== Gallus gallus POT1, Protection of telomeres protein 1 [P62597] ==

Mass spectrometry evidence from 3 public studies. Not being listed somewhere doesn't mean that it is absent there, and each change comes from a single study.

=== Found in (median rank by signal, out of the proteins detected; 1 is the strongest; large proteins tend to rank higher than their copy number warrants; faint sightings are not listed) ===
- DT40 cells [no. 3000 of 6100 (1 study)]
- bursa of Fabricius (Gallus gallus with Reticuloendotheliosis virus) [no. 3200 of 5600 (1 study)]

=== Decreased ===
- day 6 vs day 1 of chondrogenic culture [chondrogenic micromass cultures from chicken embryonic limb bud chondroprogenitor cells]: 3-fold (n=3)